Title: Chlorocebus sabaeus TERF2 interacting protein (TERF2IP)

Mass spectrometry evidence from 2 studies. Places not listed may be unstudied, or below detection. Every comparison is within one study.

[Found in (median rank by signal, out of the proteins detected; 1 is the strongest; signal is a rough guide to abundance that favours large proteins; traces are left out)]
- Vero E6 cells; no. 3000 of 6100 (1 study)
- Vero E6 cells (Chlorocebus sabaeus with Severe acute respiratory syndrome coronavirus 2); no. 3100 of 6100 (1 study)
- COS-7 cells; no. 4800 of 7900 (1 study)